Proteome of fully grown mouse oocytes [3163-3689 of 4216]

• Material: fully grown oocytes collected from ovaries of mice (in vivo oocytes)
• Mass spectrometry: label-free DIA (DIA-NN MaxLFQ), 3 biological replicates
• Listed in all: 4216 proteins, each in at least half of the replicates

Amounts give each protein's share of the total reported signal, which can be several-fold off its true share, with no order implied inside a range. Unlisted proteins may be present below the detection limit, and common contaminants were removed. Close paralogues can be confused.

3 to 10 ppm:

| gene | protein name |
| --- | --- |
| 5031439G07Rik | RIKEN cDNA 5031439G07 gene |
| Abat | 4-aminobutyrate aminotransferase, mitochondrial |
| Abhd10 | Palmitoyl-protein thioesterase ABHD10, mitochondrial |
| Ablim1 | Actin-binding LIM protein 1 |
| Acsbg1 | Long-chain-fatty-acid--CoA ligase ACSBG1 |
| Adipor1 | Adiponectin receptor protein 1 |
| Ado | 2-aminoethanethiol dioxygenase |
| Afmid | Kynurenine formamidase |
| Agk | Acylglycerol kinase, mitochondrial |
| Aida | Axin interactor, dorsalization-associated protein |
| Akap10 | A-kinase anchor protein 10, mitochondrial |
| Akap7 | A-kinase anchor protein 7 isoform gamma |
| Alg11 | GDP-Man:Man(3)GlcNAc(2)-PP-Dol alpha-1,2-mannosyltransferase |
| Als2 | Alsin |
| Amfr | E3 ubiquitin-protein ligase AMFR |
| Apba1 | Amyloid-beta A4 precursor protein-binding family A member 1 |
| Apex1 | DNA repair nuclease/redox regulator APEX1 |
| Apoa4 | Apolipoprotein A-IV |
| Arel1 | Apoptosis-resistant E3 ubiquitin protein ligase 1 |
| Arid1b | AT-rich interactive domain-containing protein 1B |
| Ark2n | Arkadia (RNF111) N-terminal like PKA signaling regulator 2N |
| Arl6 | ADP-ribosylation factor-like protein 6 |
| Armt1 | Damage-control phosphatase ARMT1 |
| Asdurf | Asnsd1 upstream reading frame |
| Ash2l | Set1/Ash2 histone methyltransferase complex subunit ASH2 |
| Asns | Asparagine synthetase [glutamine-hydrolyzing] |
| Atat1 | Alpha-tubulin N-acetyltransferase 1 |
| Atg4a | Cysteine protease ATG4A |
| Atl2 | Atlastin-2 |
| Atp2b3 | Calcium-transporting ATPase |
| Atp2b4 | Calcium-transporting ATPase |
| Atp5f1d | ATP synthase F(1) complex subunit delta, mitochondrial |
| Atp6v1d | V-type proton ATPase subunit D |
| Atxn2l | Ataxin-2-like protein |
| Aurkc | Aurora kinase C |
| Aven | Cell death regulator Aven |
| Avl9 | Late secretory pathway protein AVL9 homolog |
| Bace2 | Beta-secretase 2 |
| Bag1 | BAG family molecular chaperone regulator 1 |
| Bap1 | Ubiquitin carboxyl-terminal hydrolase BAP1 |
| Bcas2 | Pre-mRNA-splicing factor SPF27 |
| Bcat2 | Branched-chain-amino-acid aminotransferase, mitochondrial |
| Bcr | Breakpoint cluster region protein |
| Bicdl2 | BICD family-like cargo adapter 2 |
| Bltp1 | Bridge-like lipid transfer protein family member 1 |
| Bmpr2 | Bone morphogenetic protein receptor type-2 |
| Brd8 | Bromodomain-containing protein 8 |
| Brwd1 | Bromodomain and WD repeat-containing protein 1 |
| Btbd9 | BTB/POZ domain-containing protein 9 |
| Btrc | F-box/WD repeat-containing protein 1A |
| C1qbp | Complement component 1 Q subcomponent-binding protein, mitochondrial |
| C3 | Complement C3 |
| Cadps2 | Calcium-dependent secretion activator 2 |
| Capg | Macrophage-capping protein |
| Card19 | Caspase recruitment domain-containing protein 19 |
| Carmil1 | F-actin-uncapping protein LRRC16A |
| Carmil2 | Capping protein, Arp2/3 and myosin-I linker protein 2 |
| Carnmt1 | Carnosine N-methyltransferase |
| Casp9 | Caspase-9 |
| Cbr1 | Carbonyl reductase [NADPH] 1 |
| Cc2d1a | Coiled-coil and C2 domain-containing protein 1A |
| Ccdc51 | Mitochondrial potassium channel |
| Ccdc92 | Coiled-coil domain-containing protein 92 |
| Ccz1 | Vacuolar fusion protein CCZ1 homolog |
| Cd1d1 | Antigen-presenting glycoprotein CD1d1 |
| Cd55b | Complement decay-accelerating factor transmembrane isoform |
| Cep192 | Centrosomal protein 192 |
| Chd7 | Chromodomain-helicase-DNA-binding protein 7 |
| Chkb | Choline/ethanolamine kinase |
| Chmp2b | Charged multivesicular body protein 2b |
| Chuk | Inhibitor of nuclear factor kappa-B kinase subunit alpha |
| Cibar1 | CBY1 interacting BAR domain containing 1 |
| Ckap4 | Cytoskeleton-associated protein 4 |
| Cnot11 | CCR4-NOT transcription complex subunit 11 |
| Col9a3 | Collagen, type IX, alpha 3 |
| Coq5 | 2-methoxy-6-polyprenyl-1,4-benzoquinol methylase, mitochondrial |
| Cpeb3 | Cytoplasmic polyadenylation element binding protein 3 |
| Cpsf6 | Cleavage and polyadenylation specificity factor subunit 6 |
| Crlf3 | Cytokine receptor-like factor 3 |
| Crybg3 | Beta-gamma crystallin domain containing 3 |
| Csta2 | 2010005H15Rik protein |
| Cstf1 | Cleavage stimulation factor subunit 1 |
| Ctbp2 | C-terminal-binding protein 2 |
| Ctnnbl1 | Beta-catenin-like protein 1 |
| Ctr9 | RNA polymerase-associated protein CTR9 homolog |
| Ctsh | Pro-cathepsin H |
| Cwf19l1 | CWF19-like protein 1 |
| Cyb561d2 | Transmembrane reductase CYB561D2 |
| Dag1 | Dystroglycan 1 |
| Dalrd3 | DALR anticodon-binding domain-containing protein 3 |
| Dbt | Lipoamide acyltransferase component of branched-chain alpha-keto acid dehydrogenase complex, mitochondrial |
| Dcun1d5 | DCN1-like protein 5 |
| Ddhd1 | DDHD domain containing 1 |
| Ddx20 | Probable ATP-dependent RNA helicase DDX20 |
| Ddx59 | Probable ATP-dependent RNA helicase DDX59 |
| Dek | Protein DEK |
| Dennd11 | DENN domain-containing protein 11 |
| Dennd3 | DENN domain-containing protein 3 |
| Dffa | DNA fragmentation factor subunit alpha |
| Dgkd | Diacylglycerol kinase delta |
| Dhrs4 | Dehydrogenase/reductase SDR family member 4 |
| Dhtkd1 | 2-oxoadipate dehydrogenase complex component E1 |
| Dhx57 | Putative ATP-dependent RNA helicase DHX57 |
| Dip2c | Dip2c protein |
| Disc1 | Disrupted in schizophrenia 1 homolog |
| Dmac2 | Distal membrane-arm assembly complex protein 2 |
| Dnaaf5 | Dynein axonemal assembly factor 5 |
| Dnah10 | Dynein, axonemal, heavy chain 10 |
| Dnajc1 | DnaJ homolog subfamily C member 1 |
| Dnajc2 | DnaJ homolog subfamily C member 2 |
| Dock11 | Dedicator of cytokinesis protein 11 |
| Dock6 | Dedicator of cytokinesis protein 6 |
| Dph7 | Diphthine methyltransferase |
| Dpysl3 | Dihydropyrimidinase-like 3 |
| Dusp23 | Dual specificity protein phosphatase 23 |
| Dync2h1 | Cytoplasmic dynein 2 heavy chain 1 |
| E2f5 | Transcription factor E2F5 |
| Ecsit | Evolutionarily conserved signaling intermediate in Toll pathway, mitochondrial |
| Eef1akmt1 | EEF1A lysine methyltransferase 1 |
| Efr3b | Protein EFR3 homolog B |
| Egln1 | Egl nine homolog 1 |
| Ehbp1 | EH domain-binding protein 1 |
| Eif3i | Eukaryotic translation initiation factor 3 subunit I |
| Elmo1 | Engulfment and cell motility protein 1 |
| Engase | Cytosolic endo-beta-N-acetylglucosaminidase |
| Epb41 | Protein 4.1 |
| Ercc3 | General transcription and DNA repair factor IIH helicase/translocase subunit XPB |
| Erfe | Erythroferrone |
| Erh | Enhancer of rudimentary homolog |
| Exd1 | piRNA biogenesis protein EXD1 |
| Exoc2 | Exocyst complex component 2 |
| Fa2h | Fatty acid 2-hydroxylase |
| Fastkd2 | FAST kinase domain-containing protein 2, mitochondrial |
| Fastkd5 | FAST kinase domain-containing protein 5, mitochondrial |
| Fbl | rRNA 2'-O-methyltransferase fibrillarin |
| Fbxl19 | F-box/LRR-repeat protein 19 |
| Fbxl2 | F-box/LRR-repeat protein 2 |
| Fbxo40 | F-box only protein 40 |
| Fbxw25 | F-box and WD-40 domain protein 25 |
| Fcho1 | F-BAR domain only protein 1 |
| Fech | Ferrochelatase, mitochondrial |
| Foxo1 | Forkhead box protein O1 |
| Frg1 | Protein FRG1 |
| Frmd8 | FERM domain-containing protein 8 |
| Fsd1l | FSD1-like protein |
| Fto | Alpha-ketoglutarate-dependent dioxygenase FTO |
| Gale | UDP-glucose 4-epimerase |
| Gas6 | Growth arrest-specific protein 6 |
| Gba2 | Non-lysosomal glucosylceramidase |
| Gcc1 | GRIP and coiled-coil domain-containing protein 1 |
| Gdap1 | Ganglioside-induced differentiation-associated protein 1 |
| Gemin6 | Gem-associated protein 6 |
| Gk5 | Glycerol kinase 5 |
| Gkap1 | G kinase-anchoring protein 1 |
| Glb1 | Beta-galactosidase |
| Gm49486 | Galectin |
| Gnb1l | Guanine nucleotide-binding protein subunit beta-like protein 1 |
| Gpbp1 | Vasculin |
| Gphn | Gephyrin |
| Grb10 | Growth factor receptor-bound protein 10 |
| Grk6 | G protein-coupled receptor kinase 6 |
| Gss | Glutathione synthetase |
| Gtf2f2 | General transcription factor IIF subunit 2 |
| Gtf3c1 | General transcription factor 3C polypeptide 1 |
| Gucy2e | Retinal guanylyl cyclase 1 |
| H1.8 | Histone H1.8 |
| Hax1 | HCLS1-associated protein X-1 |
| Hdhd3 | Haloacid dehalogenase-like hydrolase domain-containing protein 3 |
| Heatr5a | HEAT repeat-containing protein 5A |
| Hlcs | Biotin--protein ligase |
| Hsd17b12 | Very-long-chain 3-oxoacyl-CoA reductase |
| Hsf1 | Heat shock factor protein 1 |
| Iba57 | Iron-sulfur cluster assembly factor IBA57, mitochondrial |
| Ica1 | Islet cell autoantigen 1 |
| Idh2 | Isocitrate dehydrogenase [NADP], mitochondrial |
| Igsf11 | Immunoglobulin superfamily member 11 |
| Il6st | Interleukin-6 receptor subunit beta |
| Ilkap | Integrin-linked kinase-associated serine/threonine phosphatase 2C |
| Ilrun | Protein ILRUN |
| Ints1 | Integrator complex subunit 1 |
| Ipo4 | Importin-4 |
| Ipp | Actin-binding protein IPP |
| Iqgap3 | IQ motif containing GTPase activating protein 3 |
| Isca2 | Iron-sulfur cluster assembly 2 homolog, mitochondrial |
| Itga9 | Integrin alpha-9 |
| Itgb5 | Integrin beta-5 |
| Itih4 | Inter alpha-trypsin inhibitor, heavy chain 4 |
| Itpr3 | Inositol 1,4,5-trisphosphate-gated calcium channel ITPR3 |
| Itsn1 | Intersectin-1 |
| Kash5 | Protein KASH5 |
| Keap1 | Kelch-like ECH-associated protein 1 |
| Kiaa1328 | Protein hinderin |
| Kidins220 | Kinase D-interacting substrate of 220 kDa |
| Kifbp | KIF-binding protein |
| Klc3 | Kinesin light chain 3 |
| Klhl13 | Kelch-like protein 13 |
| Klhl22 | Kelch-like protein 22 |
| Klhl36 | Kelch-like protein 36 |
| Kmt2c | Histone-lysine N-methyltransferase 2C |
| Ksr1 | Kinase suppressor of Ras 1 |
| Ldlr | Low-density lipoprotein receptor |
| Lin7c | Protein lin-7 homolog C |
| Lipt1 | Lipoyl amidotransferase LIPT1, mitochondrial |
| Lrig2 | Leucine-rich repeats and immunoglobulin-like domains protein 2 |
| Lrp1 | Prolow-density lipoprotein receptor-related protein 1 |
| Lsg1 | Large subunit GTPase 1 homolog |
| Lsm12 | Protein LSM12 |
| Luzp1 | Leucine zipper protein 1 |
| Lyst | Lysosomal-trafficking regulator |
| Maco1 | Macoilin |
| Map4k4 | Mitogen-activated protein kinase kinase kinase kinase 4 |
| Map7 | Ensconsin |
| Marchf7 | E3 ubiquitin-protein ligase MARCHF7 |
| Mast4 | Microtubule-associated serine/threonine-protein kinase 4 |
| Mboat2 | Membrane-bound glycerophospholipid O-acyltransferase 2 |
| Mcat | Malonyl-CoA-acyl carrier protein transacylase, mitochondrial |
| Mcmbp | Mini-chromosome maintenance complex-binding protein |
| Mettl23 | Histone-arginine methyltransferase METTL23 |
| Mfn2 | Mitofusin-2 |
| Mgat5 | Alpha-1,6-mannosylglycoprotein 6-beta-N-acetylglucosaminyltransferase A |
| Mgrn1 | E3 ubiquitin-protein ligase MGRN1 |
| Mipep | Mitochondrial intermediate peptidase |
| Mmaa | Methylmalonic aciduria type A homolog, mitochondrial |
| Mpdu1 | Mannose-P-dolichol utilization defect 1 protein |
| Mrpl15 | Large ribosomal subunit protein uL15m |
| Mrpl16 | Large ribosomal subunit protein uL16m |
| Mrpl3 | Large ribosomal subunit protein uL3m |
| Mrpl53 | Large ribosomal subunit protein mL53 |
| Mrps30 | Large ribosomal subunit protein mL65 |
| Mrps34 | Small ribosomal subunit protein mS34 |
| Mtif2 | Translation initiation factor IF-2, mitochondrial |
| Mto1 | 5-taurinomethyluridine-[tRNA] synthase subunit MTO1, mitochondrial |
| Mtpap | Poly(A) RNA polymerase, mitochondrial |
| Nacc1 | Nucleus accumbens-associated protein 1 |
| Nadsyn1 | Glutamine-dependent NAD(+) synthetase |
| Nbeal1 | Neurobeachin like 1 |
| Nbn | Nibrin |
| Ncaph | Condensin complex subunit 2 |
| Ncbp1 | Nuclear cap-binding protein subunit 1 |
| Nek7 | Serine/threonine-protein kinase Nek7 |
| Nemf | Ribosome quality control complex subunit NEMF |
| Neu3 | Sialidase-3 |
| Nf2 | Merlin |
| Nfkb2 | Nuclear factor NF-kappa-B p100 subunit |
| Nfkbib | NF-kappa-B inhibitor beta |
| Nif3l1 | NIF3-like protein 1 |
| Nipsnap3b | Protein NipSnap homolog 3B |
| Nkiras1 | NF-kappa-B inhibitor-interacting Ras-like protein 1 |
| Nono | Non-POU domain-containing octamer-binding protein |
| Notch2 | Neurogenic locus notch homolog protein 2 |
| Npepl1 | Probable aminopeptidase NPEPL1 |
| Nqo2 | Ribosyldihydronicotinamide dehydrogenase [quinone] |
| Nsun6 | tRNA (cytosine(72)-C(5))-methyltransferase NSUN6 |
| Nt5dc3 | 5'-nucleotidase domain-containing protein 3 |
| Nudcd1 | NudC domain-containing protein 1 |
| Nuf2 | Kinetochore protein Nuf2 |
| Numb | Protein numb homolog |
| Oard1 | ADP-ribose glycohydrolase OARD1 |
| Odf2 | Outer dense fiber protein 2 |
| Ofd1 | Centriole and centriolar satellite protein OFD1 |
| Ogfod1 | Prolyl 3-hydroxylase OGFOD1 |
| Orc5 | Origin recognition complex subunit 5 |
| P10404 | MLV-related proviral Env polyprotein |
| Pacs2 | Phosphofurin acidic cluster sorting protein 2 |
| Pak5 | Serine/threonine-protein kinase PAK 5 |
| Pank4 | 4'-phosphopantetheine phosphatase |
| Parn | Poly(A)-specific ribonuclease PARN |
| Paxbp1 | PAX3- and PAX7-binding protein 1 |
| Pbk | Lymphokine-activated killer T-cell-originated protein kinase |
| Pbld2 | Phenazine biosynthesis-like domain-containing protein 2 |
| Pcyt2 | Ethanolamine-phosphate cytidylyltransferase |
| Pde1b | Dual specificity calcium/calmodulin-dependent 3',5'-cyclic nucleotide phosphodiesterase 1B |
| Pde8a | High affinity cAMP-specific and IBMX-insensitive 3',5'-cyclic phosphodiesterase 8A |
| Pdxk | Pyridoxal kinase |
| Pex13 | Peroxisomal membrane protein PEX13 |
| Phldb1 | Pleckstrin homology-like domain family B member 1 |
| Pi4k2b | Phosphatidylinositol 4-kinase type 2-beta |
| Pigt | GPI-anchor transamidase component PIGT |
| Pkib | cAMP-dependent protein kinase inhibitor beta |
| Pkp2 | Plakophilin-2 |
| Pld6 | Mitochondrial cardiolipin hydrolase |
| Plekha5 | Pleckstrin homology domain containing, family A member 5 |
| Plekhd1 | Pleckstrin homology domain-containing family D member 1 |
| Plekhg3 | Pleckstrin homology domain-containing family G member 3 |
| Plekhg5 | Pleckstrin homology domain-containing family G member 5 |
| Plin2 | Perilipin-2 |
| Plpbp | Pyridoxal phosphate homeostasis protein |
| Pmm1 | Phosphomannomutase 1 |
| Pms1 | PMS1 homolog 1, mismatch repair system component |
| Pold3 | DNA polymerase delta subunit 3 |
| Polr1a | DNA-directed RNA polymerase I subunit RPA1 |
| Polr2m | DNA-directed RNA polymerase II subunit GRINL1A |
| Polr3a | DNA-directed RNA polymerase subunit |
| Polrmt | DNA-directed RNA polymerase, mitochondrial |
| Pot1b | Protection of telomeres protein 1 |
| Ppcs | Phosphopantothenate--cysteine ligase |
| Ppef1 | Serine/threonine-protein phosphatase with EF-hands 1 |
| Ppfia1 | Ppfia1 protein |
| Ppfibp1 | Liprin-beta-1 |
| Ppp1r18 | Phostensin |
| Ppp1r37 | Protein phosphatase 1 regulatory subunit 37 |
| Ppp2r5a | Serine/threonine-protein phosphatase 2A 56 kDa regulatory subunit alpha isoform |
| Pradc1 | Protease-associated domain-containing protein 1 |
| Pramel26 | PRAME like 26 |
| Prim2 | DNA primase large subunit |
| Prmt5 | Protein arginine N-methyltransferase 5 |
| Prom1 | Prominin-1 |
| Prp4k | Serine/threonine-protein kinase PRP4 homolog |
| Prpf38a | Pre-mRNA-splicing factor 38A |
| Prpf4 | U4/U6 small nuclear ribonucleoprotein Prp4 |
| Prr14 | Proline-rich protein 14 |
| Psip1 | PC4 and SFRS1-interacting protein |
| Pstk | L-seryl-tRNA(Sec) kinase |
| Pten | Phosphatidylinositol 3,4,5-trisphosphate 3-phosphatase and dual-specificity protein phosphatase PTEN |
| Ptpn12 | Tyrosine-protein phosphatase non-receptor type 12 |
| Ptpn18 | Tyrosine-protein phosphatase non-receptor type 18 |
| Ptprd | Receptor-type tyrosine-protein phosphatase delta |
| Ptpre | Receptor-type tyrosine-protein phosphatase epsilon |
| Pttg1 | Securin |
| Q91V76 | Ester hydrolase C11orf54 homolog |
| Qrsl1 | Glutamyl-tRNA(Gln) amidotransferase subunit A, mitochondrial |
| R3hdm1 | R3H domain containing 1 |
| Rab11fip4 | Rab11 family-interacting protein 4 |
| Rab12 | Ras-related protein Rab-12 |
| Rab8b | Ras-related protein Rab-8B |
| Rabep2 | Rab GTPase-binding effector protein 2 |
| Rabl6 | Rab-like protein 6 |
| Rad51d | DNA repair protein RAD51 homolog 4 |
| Ralgapa2 | Ral GTPase-activating protein subunit alpha-2 |
| Ranbp17 | Ran-binding protein 17 |
| Rbm28 | RNA-binding protein 28 |
| Rcc1 | Regulator of chromosome condensation |
| Resf1 | Retroelement silencing factor 1 |
| Ric8a | Chaperone Ric-8A |
| Rims2 | Regulating synaptic membrane exocytosis protein 2 |
| Rmc1 | Regulator of MON1-CCZ1 complex |
| Rnf24 | RING finger protein 24 |
| Rnf40 | E3 ubiquitin-protein ligase BRE1B |
| Rnls | Renalase |
| Rpl21 | Large ribosomal subunit protein eL21 |
| Rprd1a | Regulation of nuclear pre-mRNA domain-containing protein 1A |
| Rprd1b | Regulation of nuclear pre-mRNA domain-containing protein 1B |
| Rptor | Regulatory-associated protein of mTOR |
| Rubcn | Run domain Beclin-1-interacting and cysteine-rich domain-containing protein |
| Sars2 | Serine--tRNA ligase, mitochondrial |
| Sbno1 | Protein strawberry notch homolog 1 |
| Scap | Sterol regulatory element-binding protein cleavage-activating protein |
| Scrib | Protein scribble homolog |
| Sdc1 | Syndecan-1 |
| Sec14l3 | SEC14-like 3 (S. cerevisiae) |
| Secisbp2l | SECIS binding protein 2-like |
| Septin2 | Septin-2 |
| Serpina1d | Alpha-1-antitrypsin 1-4 |
| Sin3b | Paired amphipathic helix protein Sin3b |
| Sipa1l3 | Signal-induced proliferation-associated 1-like protein 3 |
| Ska3 | SKA complex subunit 3 |
| Skt | Sickle tail protein |
| Slc1a5 | Amino acid transporter |
| Slc27a4 | Long-chain fatty acid transport protein 4 |
| Slc38a7 | Sodium-coupled neutral amino acid transporter 7 |
| Slc39a10 | Zinc transporter ZIP10 |
| Slc4a1ap | Solute carrier family 4 (anion exchanger), member 1, adaptor protein |
| Slc4a7 | Anion exchange protein |
| Slc4a8 | Electroneutral sodium bicarbonate exchanger 1 |
| Slc6a9 | Sodium- and chloride-dependent glycine transporter 1 |
| Slc9a1 | Sodium/hydrogen exchanger 1 |
| Slco3a1 | Solute carrier organic anion transporter family member 3A1 |
| Smg6 | Telomerase-binding protein EST1A |
| Snap91 | Clathrin coat assembly protein AP180 |
| Snrpd3 | Small nuclear ribonucleoprotein Sm D3 |
| Sntb2 | Beta-2-syntrophin |
| Snx5 | Sorting nexin-5 |
| Son | Son DNA binding protein |
| Sos1 | Son of sevenless homolog 1 |
| Spag9 | C-Jun-amino-terminal kinase-interacting protein 4 |
| Spdl1 | Protein Spindly |
| Spg11 | Spatacsin |
| Spg21 | Maspardin |
| Src | Proto-oncogene tyrosine-protein kinase Src |
| Srcap | Snf2-related CREBBP activator protein |
| Srgap2 | SLIT-ROBO Rho GTPase-activating protein 2 |
| Srp14 | Signal recognition particle 14 kDa protein |
| Srpk2 | SRSF protein kinase 2 |
| Srsf10 | Serine/arginine-rich splicing factor 10 |
| Ssh3 | Protein phosphatase Slingshot homolog 3 |
| Ssx2ip | Afadin- and alpha-actinin-binding protein |
| St3gal5 | Lactosylceramide alpha-2,3-sialyltransferase |
| Stat1 | Signal transducer and activator of transcription |
| Stk38l | Serine/threonine-protein kinase 38-like |
| Stk4 | Serine/threonine-protein kinase 4 |
| Stx3 | Syntaxin-3 |
| Stxbp1 | Syntaxin-binding protein 1 |
| Supv3l1 | ATP-dependent RNA helicase SUPV3L1, mitochondrial |
| Swap70 | Switch-associated protein 70 |
| Syne2 | Nesprin-2 |
| Syt7 | Synaptotagmin-7 |
| Sytl4 | Synaptotagmin-like protein 4 |
| Taf6 | Transcription initiation factor TFIID subunit 6 |
| Tarbp2 | TARBP2, RISC loading complex RNA binding subunit |
| Tbc1d10a | TBC1 domain family, member 10a |
| Tbc1d10b | TBC1 domain family member 10B |
| Tbc1d22a | TBC1 domain family member 22A |
| Tbc1d23 | TBC1 domain family member 23 |
| Tbl2 | Transducin beta-like protein 2 |
| Tbl3 | Transducin beta-like protein 3 |
| Tcirg1 | V-type proton ATPase subunit a |
| Tdrd12 | Putative ATP-dependent RNA helicase TDRD12 |
| Tex10 | Testis-expressed protein 10 |
| Tex30 | Testis-expressed protein 30 |
| Tgoln1 | Trans-Golgi network integral membrane protein 1 |
| Tiam1 | Rho guanine nucleotide exchange factor TIAM1 |
| Tinf2 | Terf1 (TRF1)-interacting nuclear factor 2 |
| Tk2 | Thymidine kinase 2, mitochondrial |
| Tmco6 | Transmembrane and coiled-coil domain-containing protein 6 |
| Tmed3 | Transmembrane emp24 domain-containing protein 3 |
| Tmem147 | BOS complex subunit TMEM147 |
| Tmem259 | Membralin |
| Tnip1 | TNFAIP3-interacting protein 1 |
| Tom1 | Target of Myb1 membrane trafficking protein |
| Tprkb | EKC/KEOPS complex subunit Tprkb |
| Tradd | Tumor necrosis factor receptor type 1-associated DEATH domain protein |
| Traf3 | TNF receptor-associated factor 3 |
| Trappc14 | Trafficking protein particle complex subunit 14 |
| Trappc2l | Trafficking protein particle complex subunit 2-like protein |
| Trim3 | Tripartite motif-containing protein 3 |
| Trip10 | Cdc42-interacting protein 4 |
| Trps1 | Zinc finger transcription factor Trps1 |
| Trrap | Transformation/transcription domain-associated protein |
| Tspan14 | Tetraspanin-14 |
| Tspyl4 | Testis-specific Y-encoded-like protein 4 |
| Ttc19 | Tetratricopeptide repeat protein 19, mitochondrial |
| Ttc4 | Tetratricopeptide repeat protein 4 |
| Ttc9c | Tetratricopeptide repeat protein 9C |
| Tti2 | TELO2-interacting protein 2 |
| Txndc15 | Thioredoxin domain-containing protein 15 |
| Txndc16 | Thioredoxin domain-containing protein 16 |
| Txnl4a | Thioredoxin-like protein 4A |
| Txnrd2 | thioredoxin-disulfide reductase (NADPH) |
| Uaca | Uveal autoantigen with coiled-coil domains and ankyrin repeats |
| Uba3 | NEDD8-activating enzyme E1 catalytic subunit |
| Ubac1 | Ubiquitin-associated domain-containing protein 1 |
| Ubqln2 | Ubiquilin-2 |
| Ubr7 | Putative E3 ubiquitin-protein ligase UBR7 |
| Uckl1 | Uridine-cytidine kinase-like 1 |
| Uevld | Ubiquitin-conjugating enzyme E2 variant 3 |
| Ugcg | Ceramide glucosyltransferase |
| Ugt8 | 2-hydroxyacylsphingosine 1-beta-galactosyltransferase |
| Upf3b | UPF3 regulator of nonsense transcripts homolog B (yeast) |
| Urm1 | Ubiquitin-related modifier 1 |
| Virma | Protein virilizer homolog |
| Vkorc1l1 | Vitamin K epoxide reductase complex subunit 1-like protein 1 |
| Vps36 | Vacuolar protein-sorting-associated protein 36 |
| Vps41 | Vacuolar protein sorting-associated protein 41 homolog |
| Vps8 | Vacuolar protein sorting-associated protein 8 homolog |
| Vrtn | Vertnin |
| Wars2 | Tryptophan--tRNA ligase, mitochondrial |
| Wbp11 | WW domain-binding protein 11 |
| Wdhd1 | WD repeat and HMG-box DNA-binding protein 1 |
| Wdr45 | WD repeat domain phosphoinositide-interacting protein 4 |
| Wdr47 | WD repeat-containing protein 47 |
| Wdr62 | WD repeat-containing protein 62 |
| Wdr90 | WD repeat-containing protein 90 |
| Wipf2 | WAS/WASL-interacting protein family member 2 |
| Wtap | Pre-mRNA-splicing regulator WTAP |
| Xxylt1 | Xyloside xylosyltransferase 1 |
| Zc2hc1a | Zinc finger C2HC domain-containing protein 1A |
| Zc3h15 | Zinc finger CCCH domain-containing protein 15 |
| Zc3h7b | Zinc finger CCCH type containing 7B |
| Zfp57 | Zinc finger protein 57 |
| Zfr | Zinc finger RNA-binding protein |
| Zranb2 | Zinc finger Ran-binding domain-containing protein 2 |
| Zswim8 | Zinc finger SWIM domain-containing protein 8 |
| Zup1 | Zinc finger-containing ubiquitin peptidase 1 |
| Zwint | Outer kinetochore KNL1 complex subunit ZWINT |

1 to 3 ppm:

| symbol | protein name |
| --- | --- |
| Actr8 | Actin-related protein 8 |
| Adamtsl1 | ADAMTS-like protein 1 |
| Alms1 | ALMS1, centrosome and basal body associated |
| Amhr2 | Anti-Muellerian hormone type-2 receptor |
| Arhgef10l | Rho guanine nucleotide exchange factor 10-like protein |
| Arhgef11 | Rho guanine nucleotide exchange factor 11 |
| Axin1 | Axin-1 |
| Cabin1 | Calcineurin-binding protein cabin-1 |
| Cachd1 | VWFA and cache domain-containing protein 1 |
| Cers2 | Ceramide synthase 2 |
| Col6a4 | Collagen alpha-4(VI) chain |
| Colgalt1 | Procollagen galactosyltransferase 1 |
| Comtd1 | Catechol O-methyltransferase domain-containing protein 1 |
| Crat | Carnitine O-acetyltransferase |
| Dennd2b | DENN domain-containing protein 2B |
| Ep400 | E1A-binding protein p400 |
| Firrm | FIGNL1-interacting regulator of recombination and mitosis |
| Hs1bp3 | HCLS1-binding protein 3 |
| Hycc2 | Hyccin 2 |
| Jag2 | Protein jagged-2 |
| Lama5 | Laminin subunit alpha-5 |
| Lgals3 | Galectin-3 |
| Limk1 | LIM domain kinase 1 |
| Mri1 | Methylthioribose-1-phosphate isomerase |
| Mrps24 | Small ribosomal subunit protein uS3m |
| Nbr1 | Next to BRCA1 gene 1 protein |
| Nup42 | Nucleoporin NUP42 |
| Nusap1 | Nucleolar and spindle-associated protein 1 |
| Pias4 | E3 SUMO-protein ligase PIAS4 |
| Pik3ca | Phosphatidylinositol 4,5-bisphosphate 3-kinase catalytic subunit alpha isoform |
| Ppp6r2 | Serine/threonine-protein phosphatase 6 regulatory subunit 2 |
| Pramel13 | PRAME like 13 |
| Ptprm | Receptor-type tyrosine-protein phosphatase mu |
| Rbm8a | RNA-binding protein 8A |
| Rfx1 | MHC class II regulatory factor RFX1 |
| Rnf123 | E3 ubiquitin-protein ligase RNF123 |
| Rnf17 | RING finger protein 17 |
| Rnf25 | E3 ubiquitin-protein ligase RNF25 |
| Rnf31 | E3 ubiquitin-protein ligase RNF31 |
| Slc25a42 | Mitochondrial coenzyme A transporter SLC25A42 |
| Smim12 | Small integral membrane protein 12 |
| Snrnp70 | U1 small nuclear ribonucleoprotein 70 kDa |
| Snx4 | Sorting nexin-4 |
| Taf9b | Transcription initiation factor TFIID subunit 9B |
| Tcf25 | Ribosome quality control complex subunit TCF25 |
| Tgfbr1 | TGF-beta receptor type-1 |
| Tigar | Fructose-2,6-bisphosphatase TIGAR |
| Tmem129 | E3 ubiquitin-protein ligase TM129 |
| Tmem131l | Transmembrane protein 131-like |
| Trnt1 | CCA tRNA nucleotidyltransferase 1, mitochondrial |
| Tsc22d2 | TSC22 domain family protein 2 |
| Uba5 | Ubiquitin-like modifier-activating enzyme 5 |
| Wwp2 | NEDD4-like E3 ubiquitin-protein ligase WWP2 |